**Drosophila melanogaster Mal-A2 – Maltase A2**

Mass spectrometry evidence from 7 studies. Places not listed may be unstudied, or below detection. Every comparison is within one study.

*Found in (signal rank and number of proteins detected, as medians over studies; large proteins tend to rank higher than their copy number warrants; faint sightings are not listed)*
- midgut	rank 520 of 1400 (2 studies, 290 to 750)
- whole body	rank 2700 of 4900 (2 studies, 1900 to 3500)
- prepupa	rank 3300 of 6900 (1 study)
- larva	rank 3300 of 5100 (2 studies, 3300 to 3400)

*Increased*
- heterozygous atg2 mutation vs mtDNA mutator alone, in whole third instar Drosophila melanogaster larvae: 2.9-fold (n=4)
- heterozygous dilp1 mutation vs mtDNA mutator alone, in whole third instar Drosophila melanogaster larvae: 3.6-fold (n=4)
- heterozygous tim14 mutation vs mtDNA mutator alone, in whole third instar Drosophila melanogaster larvae: 4.4-fold (n=4)

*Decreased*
- P. entomophila infection (6 h) vs uninfected, in dissected guts of adult male Drosophila melanogaster: 2.7-fold (n=5)
- P. entomophila infection (16 h) vs uninfected, in dissected guts of adult male Drosophila melanogaster: 4.9-fold (n=5)
- P. entomophila infection (16 h) vs uninfected, in dissected guts of adult female Drosophila melanogaster: 7-fold (n=5)